## Collagen type I alpha 1 chain (COL1A1), Macaca fascicularis

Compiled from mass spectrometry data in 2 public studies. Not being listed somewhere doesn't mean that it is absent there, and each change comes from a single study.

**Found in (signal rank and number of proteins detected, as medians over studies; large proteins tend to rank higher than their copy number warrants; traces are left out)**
spinal cord: rank 1300 of 5200 (1 study)
cerebral cortex: rank 2600 of 5300 (1 study)
liver: rank 2500 of 4300 (1 study)